Title: CHLRE_14g630859v5 (3-hydroxyisobutyrate dehydrogenase) in Chlamydomonas reinhardtii

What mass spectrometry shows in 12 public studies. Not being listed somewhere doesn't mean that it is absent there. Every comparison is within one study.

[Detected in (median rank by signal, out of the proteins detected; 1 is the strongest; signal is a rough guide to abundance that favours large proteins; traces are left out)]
  cultured cells  no. 940 of 2600 (11 studies, middle half 780 to 1200)

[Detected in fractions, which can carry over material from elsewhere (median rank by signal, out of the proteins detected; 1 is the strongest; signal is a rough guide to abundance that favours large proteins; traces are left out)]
  cultured cells, mitochondria  no. 66 of 600 (1 study)
  cultured cells, membranes  no. 350 of 1800 (1 study)